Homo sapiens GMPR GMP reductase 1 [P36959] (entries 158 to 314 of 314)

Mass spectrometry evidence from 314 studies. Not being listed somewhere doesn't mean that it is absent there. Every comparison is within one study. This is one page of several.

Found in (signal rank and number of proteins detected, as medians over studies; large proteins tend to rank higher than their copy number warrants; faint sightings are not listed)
  LPS141 cells — #4000 of 6600 (1 study)
  medulloblastoma — #4200 of 7200 (1 study)
  HFFF-TERT fibroblasts (Homo sapiens with Human betaherpesvirus 5) — #4400 of 7800 (1 study)
  vertebra bone marrow — #3800 of 5400 (1 study)
  HEK293 cells — #4800 of 8700 (5 studies, 3200 to 6400)
  HMC3 cells — #4700 of 8100 (2 studies, 4000 to 5400)
  esophagus — #4100 of 6000 (1 study)
  synovial membrane — #4400 of 7000 (1 study)
  leukemic stem/progenitor cells — #4800 of 7800 (1 study)
  HAP1 cells — #5000 of 8500 (3 studies, 4200 to 5700)
  HEK293 Flp-In cells — #5000 of 8400 (1 study)
  mesenchymal stem cells — #4700 of 7200 (2 studies, 4300 to 5000)
  SUM159PT cells — #4400 of 6400 (1 study)
  placenta barrier model — #4600 of 7000 (1 study)
  KBM-7 cells — #4800 of 7500 (1 study)
  IMR-90 cells — #4800 of 7500 (1 study)
  colon organoids — #4800 of 7500 (1 study)
  HT-29 cells — #5200 of 8600 (2 studies, 4700 to 5700)
  valve interstitial cells — #4900 of 7600 (1 study)
  NCI-H929 cells — #5200 of 8500 (1 study)
  kidney tubular epithelial cells — #5500 of 9200 (1 study)
  VCaP cells — #4900 of 7100 (1 study)
  iPSC-derived retinal pigment epithelium — #5100 of 7600 (1 study)
  glioblastoma cells — #5000 of 7200 (3 studies, 1500 to 5500)
  Flp-In 293 cells — #5200 of 7700 (1 study)
  Flp-In T-REx 293 cells — #5400 of 8300 (1 study)
  iPSC-derived macrophages — #5700 of 9100 (1 study)
  DLD-1 cells — #5800 of 9300 (2 studies, 5600 to 6000)
  ARPE-19 cells — #5700 of 8300 (1 study)
  HEK293T cells — #6000 of 9000 (4 studies, 4300 to 6100)
  SW480 cells — #6000 of 8800 (2 studies, 5500 to 6400)
  prefrontal cortex — #5900 of 8500 (1 study)
  MCF7 cells — #6000 of 8700 (2 studies)
  NCI-H660 cells — #6300 of 9500 (1 study)
  1321N1 cells — #6800 of 11000 (1 study)
  Huh7 cells — #6700 of 10000 (2 studies, 5800 to 7600)
  LS180 cells — #7400 of 11000 (1 study)

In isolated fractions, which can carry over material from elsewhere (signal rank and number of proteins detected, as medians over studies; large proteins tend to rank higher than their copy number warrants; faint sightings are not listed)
  MDS-L cells, nucleus — #130 of 2400 (1 study)
  red blood cells, membranes — #210 of 1100 (1 study)
  seminal plasma, extracellular vesicles — #370 of 2200 (1 study)
  angular gyrus, sarkosyl-insoluble fraction — #570 of 4000 (1 study)
  hippocampus, lysis buffer extract — #740 of 4300 (1 study)
  platelets, secretome — #560 of 1900 (1 study)
  MEG-01 cells, secretome — #640 of 2300 (1 study)
  blood plasma, depleted of abundant proteins — #1100 of 3900 (2 studies, 890 to 1400)
  retina, lysis buffer extract — #1200 of 4400 (1 study)
  spinal cord, synaptoneurosomes — #1600 of 5500 (1 study)

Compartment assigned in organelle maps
  cytosol — HEK293 cells, iPSC-CMs

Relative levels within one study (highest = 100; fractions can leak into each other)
  autonomic ganglia cancer cell lines 100, biliary tract cancer cell lines 28, pleura cancer cell lines 25, prostate cancer cell lines 25, down to bone cancer cell lines 5
  HCC1143 cells 100, HCC1419 cells 67, MDA-MB-157 cells 36, MCF7 cells 35, down to CAL-51 cells 13
  HCC1599 cells 100, MDA-MB-231 cells 94, SUM185PE cells 52, BT-549 cells 30, down to MDA-MB-468 cells 24
  UT-7 cells 100, ME-1 cells 75, HEL92.1.7 cells 56, SET-2 cells 30, down to MM1 cells 2
  SK-MEL-1 cells 100, SK-MEL-3 cells 51, G-361 cells 32, RPMI-7951 cells 14, down to A375 cells 8
  COG-LL-356h cells 100, A3 cells 24, MOLT-17 cells 16, CCRF-SB cells 16, down to MOLT-3 cells 3
  SK-N-AS cells 100, CAL-33 cells 73, Jurkat cells 34, HEK293T cells 4
  stromal vascular fraction 100, white adipose tissue 94
  SK-MEL-2 cells 100, K562 cells 99, LPS141 cells 24, MCF7 cells 12
  red blood cells 100, reticulocytes 65, bone marrow reticulocytes 40
  K562 cells 100, MOLM-16 cells 50, NOMO-1 cells 11

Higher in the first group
  human 22Rv1 prostate cancer cells vs human RWPE-1 benign prostate epithelial cells; 22Rv1 prostate cancer cells vs benign RWPE-1 cells, both in MEM: 2.7× (n=3)
  human A549 cells; influenza A virus infection (18 h) vs mock: 2× (n=3)
  human ASC/TERT1 adipose-derived mesenchymal stem cells carrying an empty vector; osteogenic induction for 14 days vs growth medium (day 0), mock control cells: 1.8× (n=3)
  human ASC/TERT1 adipose-derived mesenchymal stem cells carrying a control shRNA vector; osteogenic induction for 14 days vs growth medium (day 0), control shRNA cells: 3× (n=3)
  primary B cells isolated from human peripheral blood and cultured; EBV infection (4 days) vs uninfected: 2.9× (n=3)
  primary B cells isolated from human peripheral blood and cultured; EBV infection (7 days) vs uninfected: 5× (n=3)
  primary B cells isolated from human peripheral blood and cultured; EBV infection (14 days) vs uninfected: 6.5× (n=3)
  primary B cells isolated from human peripheral blood and cultured; EBV infection (28 days) vs uninfected: 4.9× (n=3)
  high-abundance-protein-depleted serum from adult humans; COVID-19 patients vs healthy controls: 1.5× (n=7)
  brain tissue from human donors; c9+FTLD-TDP vs healthy control: 3.2× (n=10)
  human Calu-3 lung adenocarcinoma cells; ancestral SARS-CoV-2 (7 days) vs UV-inactivated ancestral virus: 1.8× (n=3)
  human Calu-3 lung adenocarcinoma cells; ancestral SARS-CoV-2 (7 days) vs not infected: 1.9× (n=3)
  human Calu-3 lung adenocarcinoma cells; alpha variant SARS-CoV-2 (7 days) vs not infected: 2.2× (n=3)
  primary human coronary artery endothelial cells cultured for 7 days; 1% O2 vs 20% O2 for 7 days: 1.6× (n=5)
  human neocortex-derived neuroepithelial stem cell cultures; 30 days of differentiation vs undifferentiated stem cells: 8.7× (n=3)
  human neocortex-derived neuroepithelial stem cell cultures; 60 days of differentiation vs undifferentiated stem cells: 17× (n=3)
  human neocortex-derived neuroepithelial stem cell cultures; 90 days of differentiation vs undifferentiated stem cells: 23× (n=3)
  human neocortex-derived neuroepithelial stem cell cultures; 120 days of differentiation vs undifferentiated stem cells: 6.5× (n=2)
  embryoid bodies differentiated from human HS980 embryonic stem cells vs human HS980 embryonic stem cells; embryoid body differentiation vs undifferentiated stem cells: 1.6× (n=3)
  FACS-sorted erythroid cells from in vitro differentiation of human CD34+ hematopoietic stem and progenitor cells; orthochromatic stage vs polychromatophilic stage: 1.7× (n=4)
  frontal cortex tissue homogenates from human donors; Alzheimer's disease (Braak 4-6) vs non-demented controls (Braak 0-3): 1.7× (n=30)
  frontal cortex tissue homogenates from human donors; cerebral amyloid angiopathy vs non-demented controls (Braak 0-3): 2.1× (n=5)
  synaptosomes from postmortem human frontal cortex; C9ORF72 frontotemporal dementia vs control: 2× (n=10)
  human gingival fibroblasts cultured in vitro; HSV-1 infection 36 h vs 0 h: 1.7× (n=3)
  human gingival fibroblasts cultured in vitro; HSV-1 infection 48 h vs 0 h: 1.8× (n=3)
  human gingival fibroblasts cultured in vitro; HSV-1 infection 72 h vs 0 h: 2× (n=3)
  patient-derived GNS166 glioma stem cells cultured as adherent neural stem cell cultures; 5 µM FRB44 vs untreated: 1.6× (n=4)
  patient-derived GNS166 glioma stem cells cultured as adherent neural stem cell cultures; 5 µM FRB56 vs untreated: 1.6× (n=4)
  human HAP1 cells; USP18 knockout vs wild type, both treated with IFN: 21× (n=3)
  human HAP1 cells; IFNα2a vs untreated, in USP18 knockout: quantified only in KO + IFN (n=3)
  human HEK293 cells; COX6B1 knockout vs wild type: 1.6× (n=3)
  human HEK293T cells; chronic heat stress 39 °C for 4 days vs 37 °C, Hsp90β knockout: 2.1× (n=3)
  CD34-positive hematopoietic stem cells from mobilized peripheral blood of healthy donors, expanded in vitro; 14 days on 2D polystyrene vs day 0: 2.1× (n=4)
  CD34-positive hematopoietic stem cells from mobilized peripheral blood of healthy donors, expanded in vitro; 14 days on 3D PDMS scaffolds vs day 0: 2.7× (n=4)
  human HFF-1 foreskin fibroblasts; HCMV infection (48 h) vs mock, in wild-type cells: quantified only in WT HCMV 48h (n=4)
  human HFF-1 foreskin fibroblasts; HCMV infection (72 h) vs mock, in ZAP knockout cells: quantified only in KO HCMV 72h (n=4)
  human HFFF-TERT telomerase-immortalised foreskin fibroblasts; heat-inactivated MVA (18 h) vs mock-infected: 3× (n=2)
  human imBMEP-A immortalized bone marrow erythroid progenitor cells; day 7 vs day 0 of differentiation: 2.6× (n=8)
  induced hepatocytes differentiated from human iPSCs in culture vs human induced pluripotent stem cells; induced hepatocytes vs iPSCs, both control: quantified only in iHep control (n=5)
  human iPSC-derived cardiomyocytes; day 60 vs day 5 of maturation, wild type: 7.4× (n=3)
  human iPSC-derived cardiomyocytes; day 60 vs day 5 of maturation, cTnC D65A mutant: 20× (n=3)
  human induced pluripotent stem cells differentiated into keratinocytes in culture; day 17 of differentiation vs day 0: quantified only in Day 17 (n=5)
  human Ff-I01 iPSCs differentiated into hepatocyte-like cells in 2D culture; day 4 of differentiation vs day 0 iPSCs: 5.4× (n=2)
  human Ff-I01 iPSCs differentiated into hepatocyte-like cells in 2D culture; day 7 of differentiation vs day 0 iPSCs: 6.5× (n=3)
  human Ff-I01 iPSCs differentiated into hepatocyte-like cells in 2D culture; day 9 of differentiation vs day 0 iPSCs: 8.2× (n=3)
  human Ff-I01 iPSCs differentiated into hepatocyte-like cells in 2D culture; day 11 of differentiation vs day 0 iPSCs: 5.6× (n=3); this study has 3 more such comparisons
  immortalized human KM155C25 skeletal muscle satellite cells; differentiation day 1 (24 h) vs proliferating myoblasts (day -1): 1.6× (n=3)
  immortalized human KM155C25 skeletal muscle satellite cells; differentiation day 2 (48 h) vs proliferating myoblasts (day -1): 2× (n=3)
  immortalized human KM155C25 skeletal muscle satellite cells; differentiation day 3 (72 h) vs proliferating myoblasts (day -1): 3.3× (n=3)
  immortalized human KM155C25 skeletal muscle satellite cells; differentiation day 4 (96 h) vs proliferating myoblasts (day -1): 3.7× (n=3)
  human MCF7 breast cancer cells; long-term estrogen-deprived (LTED) cells in their own estrogen-free medium vs parental cells in normal medium: 1.9× (n=3)
  human MDA-MB-231 breast cancer cells; palbociclib (7 days) vs DMSO, in serum-containing medium: 1.4× (n=2)
  human MDA-MB-231 breast cancer cells vs human MCF-10A breast epithelial cells; MDA-MB-231 triple-negative breast cancer cells vs non-tumorigenic MCF-10A cells: 2.4× (n=9)
  human MDA-MB-231 triple-negative breast cancer cells; radioresistant vs parental (radiosensitive): 3.8× (n=3)
  human MHH-ES-1 Ewing sarcoma cells with doxycycline-inducible EWSR1-FLI1 shRNA; doxycycline-induced EWSR1-FLI1 knockdown vs untreated: 2.4× (n=3)
  primary human myotubes differentiated in culture from skeletal muscle myoblasts in serum-free medium; IGF1 supplementation vs none, day 5 of differentiation: 6.2× (n=4)
  primary human myotubes differentiated in culture from skeletal muscle myoblasts in serum-free medium; IGF1 supplementation vs none, day 7 of differentiation: 2× (n=4)
  primary human myotubes differentiated in culture from skeletal muscle myoblasts in serum-free medium; IGF1 supplementation vs none, day 9 of differentiation: 1.9× (n=4)
  primary human myotubes differentiated in culture from skeletal muscle myoblasts in serum-free medium; IGF1 supplementation vs none, day 10 of differentiation: 3.7× (n=4); this study has 2 more such comparisons
  human OCI-Ly8 diffuse large B cell lymphoma cells; DOT1L inhibitor plus EZH2 inhibitor vs DMSO: quantified only in Combination (n=4)
  human PANC-1 pancreatic cancer cells; RMC-7977 (168 h) vs DMSO: 3.1× (n=3)
  human PC3 prostate cancer cells vs human RWPE-1 benign prostate epithelial cells; PC3 prostate cancer cells vs benign RWPE-1 cells, both in MEM: 1.6× (n=3)
  human ReNcell neural stem cells differentiated into neurons; day 8 vs day 0 of neuronal induction, 2D culture: 1.5× (n=2)
  human ReNcell neural stem cells differentiated into neurons; day 18 vs day 0 of neuronal induction, 2D culture: 3.2× (n=2)
  human RPE1 cells arrested in G1 with palbociclib; palbociclib alone (enlarged) vs palbociclib plus Torin1 for 6 days: 1.6× (n=3)
  human RPE1 cells arrested in G1 with palbociclib; enlarged cells vs contact-inhibited cells, both in palbociclib for 6 days: 1.5× (n=3)
  in vitro differentiated human SGBS adipocytes; rosiglitazone vs DMSO (8 days): 1.9× (n=3)
  in vitro differentiated human SGBS adipocytes; 10 µM TBBPS vs DMSO (8 days): 1.5× (n=4)
  post-mortem middle temporal lobe grey matter from human donors; early-onset Alzheimer's disease vs age-matched cognitively unimpaired younger controls: 3.5× (n=11)
  post-mortem middle temporal lobe grey matter from human donors; late-onset Alzheimer's disease vs age-matched cognitively unimpaired older controls: 3× (n=31)
  formalin-fixed paraffin-embedded testis biopsies from men with azoospermia; Sertoli cell only syndrome vs obstructive azoospermia with normal spermatogenesis: 4.2× (n=9)
  human TOV-112D ovarian cancer cells treated with transfection reagent; tRNALeu(TAA) transfection vs no tRNA, both with 100 nM camptothecin: 1.5× (n=3)
  tissue-engineered human veins; reconditioning with whole blood vs decellularized: 3.1× (n=15)

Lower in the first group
  human bone marrow reticulocytes vs human circulating reticulocytes isolated from peripheral blood; bone marrow (immature) reticulocytes vs circulating reticulocytes: 1.7× (n=4)
  surgically resected breast tissue from patients with triple-negative breast cancer; triple-negative breast tumor vs matched adjacent non-tumor tissue: 1.8× (n=9)
  differentiated epithelial cells of human colon organoids grown in vitro vs stem cells of human colon organoids grown in vitro; differentiated cells vs stem cells: 2.3× (n=3)
  human HMC3 microglial cells; narciclasine (24 h) vs DMSO: 2.1× (n=3)
  human HMC3 microglial cells; Torin2 (24 h) vs DMSO: 2.5× (n=3)
  human induced pluripotent stem cells 201B7 vs human dermal fibroblasts HDF1388 in culture; iPSC 201B7 vs parental dermal fibroblasts: quantified only in Fibroblasts (n=3)
  laser-microdissected inner epidermis (excluding stratum corneum) of human skin biopsies; lesional psoriasis skin vs healthy control skin: 1.5× (n=8)
  human jejunal enteroids derived from adult stem cells; basal-out suspension culture vs Matrigel culture, both in differentiation medium for 6 days: 3.7× (n=4)
  human jejunal enteroids derived from adult stem cells; apical-out suspension culture vs Matrigel culture, both in differentiation medium for 6 days: 3.8× (n=4)
  human K029A melanoma cells; chronic BRAF-inhibitor resistant vs parental, both DMSO-treated: 44× (n=3)
  human KGN granulosa tumor cells; PUM2 siRNA vs non-targeting siRNA: 1.7× (n=3)
  liver tissue from patients with hepatocellular carcinoma; hepatocellular carcinoma tumor vs adjacent non-tumor tissue: 1.8× (n=124)
  human MCF7 breast cancer cells; tamoxifen-resistant (TAMR) cells with 4-hydroxytamoxifen vs parental cells in normal medium: 1.8× (n=3)
  human induced pluripotent stem cell-derived retinal pigment epithelium monolayers; 48 h after enzymatic dissociation vs undissociated monolayer: 1.6× (n=3)
  human U251 glioblastoma cells under continuous temozolomide treatment; temozolomide for 6 days vs untreated: 1.7× (n=5)
  human U251 glioblastoma cells under continuous temozolomide treatment; temozolomide for 21 days vs untreated: 1.9× (n=5)

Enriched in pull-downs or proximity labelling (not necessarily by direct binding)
  APEX2 proximity-labelling streptavidin pull-downs from human HEK293 Flp-In T-REx cells; APEX2-ULK1 vs APEX2 alone, both with non-targeting siRNA: 6.6× (n=3)
  APEX2 proximity-labelling streptavidin pull-downs from human HEK293 Flp-In T-REx cells; APEX2-ULK1 vs APEX2 alone, both with FIP200 siRNA: 7.7× (n=3)
  primary high-grade serous ovarian cancer cells derived from patient ascites and cultured ex vivo; 3D spheres enriched for cancer stem cells vs adherent 2D culture: 1.8× (n=10)

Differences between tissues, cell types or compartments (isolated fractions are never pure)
  Homo sapiens; blood outgrowth endothelial cells vs umbilical vein endothelial cells, both untreated: 1.8× lower (n=3)
  extracellular vesicles isolated by density gradient from postmortem brain tissue of individuals with Alzheimer's disease; density fraction 4 (endo-lysosomal-enriched EVs) vs fraction 1 (plasma membrane-enriched EVs): 2.2× lower (n=8)
  extracellular vesicles isolated by density gradient from postmortem brain tissue of individuals with Alzheimer's disease; density fraction 8 vs fraction 1: 4× lower (n=5)
  Homo sapiens skeletal muscle; type II vs type I fibers, before training: 1.6× higher (n=12)
  Homo sapiens skeletal muscle fibers; fast-twitch vs slow-twitch fibers, before training: 2.2× higher (n=5)

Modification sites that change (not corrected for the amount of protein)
  S345 phosphorylation (P36959): FACS-sorted erythroid cells from in vitro differentiation of human CD34+ hematopoietic stem and progenitor cells; orthochromatic stage vs polychromatophilic stage: 2.8× higher (n=4)